# Rattus norvegicus Gpat4, 1-acylglycerol-3-phosphate O-acyltransferase 6 (Lysophosphatidic acid acyltransferase, zeta)

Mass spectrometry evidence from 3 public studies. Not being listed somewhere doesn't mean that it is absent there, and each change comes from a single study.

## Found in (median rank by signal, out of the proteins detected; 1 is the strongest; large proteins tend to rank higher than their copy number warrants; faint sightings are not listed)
• heart primordium — rank 4000 of 7200 (1 study)
• cultured neuronal cells — rank 3900 of 6300 (1 study)
• primitive heart tube — rank 4400 of 7100 (1 study)

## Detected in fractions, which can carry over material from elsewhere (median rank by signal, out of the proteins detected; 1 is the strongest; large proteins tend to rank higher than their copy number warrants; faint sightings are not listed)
• L6 myoblasts, membranes — rank 1100 of 6200 (1 study)

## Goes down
• 3 days of differentiation vs undifferentiated myoblasts — membrane-enriched fraction of rat L6 myoblast cell line differentiated into myotubes — 1.6-fold (n=3)
• 7-day myotubes vs undifferentiated myoblasts — membrane-enriched fraction of rat L6 myoblast cell line differentiated into myotubes — 2-fold (n=3)